Schizosaccharomyces pombe Probable dihydrolipoyllysine-residue succinyltransferase component of 2-oxoglutarate dehydrogenase complex, mitochondrial (kgd2) [O94681]

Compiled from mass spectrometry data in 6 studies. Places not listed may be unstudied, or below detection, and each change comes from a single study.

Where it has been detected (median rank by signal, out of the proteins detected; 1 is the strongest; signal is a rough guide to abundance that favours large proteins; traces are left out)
- cultured cells: #810 of 1800 (4 studies, 300 to 900)

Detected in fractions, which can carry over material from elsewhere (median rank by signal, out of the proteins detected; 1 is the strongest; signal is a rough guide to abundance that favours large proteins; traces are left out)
- cultured cells, culture medium: #510 of 2800 (1 study)

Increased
- phosphate-free medium for 4 h vs before starvation — Schizosaccharomyces pombe whole-cell lysates — 1.4-fold
- phosphate-free medium for 8 h vs before starvation — Schizosaccharomyces pombe whole-cell lysates — 2.1-fold
- phosphate-free medium for 12 h vs before starvation — Schizosaccharomyces pombe whole-cell lysates — 2.6-fold
- phosphate-free medium for 24 h vs before starvation — Schizosaccharomyces pombe whole-cell lysates — 3.9-fold